## YIP4B Protein YIP4b, Arabidopsis thaliana [Q93VH1]

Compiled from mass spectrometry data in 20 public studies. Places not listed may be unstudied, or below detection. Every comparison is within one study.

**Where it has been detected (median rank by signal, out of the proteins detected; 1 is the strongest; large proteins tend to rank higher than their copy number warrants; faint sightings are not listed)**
seed | #2100 of 7800 (1 study)
root | #2500 of 6600 (5 studies, 1200 to 4700)
leaf epidermis (Arabidopsis thaliana with Fusarium graminearum) | #2000 of 3600 (1 study)
shoot | #2600 of 6000 (3 studies, 1400 to 2900)
leaf | #2300 of 4300 (1 study)
leaf epidermis | #2200 of 3700 (1 study)
whole plant | #2500 of 4300 (2 studies, 1900 to 3000)
seedling | #3300 of 5800 (7 studies, 1600 to 4700)
cell suspension culture | #3300 of 4800 (1 study)

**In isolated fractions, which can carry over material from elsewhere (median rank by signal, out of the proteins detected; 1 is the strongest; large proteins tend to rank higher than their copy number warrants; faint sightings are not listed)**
seed, monosomes | #330 of 6300 (1 study)
cultured cells, clathrin-coated vesicles | #350 of 3400 (1 study)
seed, polysomes | #850 of 6400 (1 study)

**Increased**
seeds of Arabidopsis thaliana accession Cvi-0 vs seeds of Arabidopsis thaliana accession Col-0; Cvi-0 vs Col-0, imbibed seeds, monosomal fraction: 2.8-fold (n=3)
Arabidopsis thaliana plants; carbon starvation vs control with carbon, in atg5 knockout: 2.2-fold (n=4)
Arabidopsis thaliana plants; nitrogen starvation vs control with nitrogen, in atg5 knockout: 1.5-fold (n=4)
Arabidopsis thaliana plants; nitrogen starvation vs control with nitrogen, in atg7 knockout: 1.6-fold (n=4)
Arabidopsis thaliana plants; nitrogen starvation vs control with nitrogen, in atg8 nine-gene mutant: 1.6-fold (n=4)

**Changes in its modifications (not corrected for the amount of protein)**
K140 ubiquitination (K-ε-GG) (Q93VH1): 10-day-old Arabidopsis thaliana seedlings; dexamethasone (10 µM, 6 h, VND7 induction) vs mock, in VND7-VP16-GR line: 2.9-fold higher (n=4)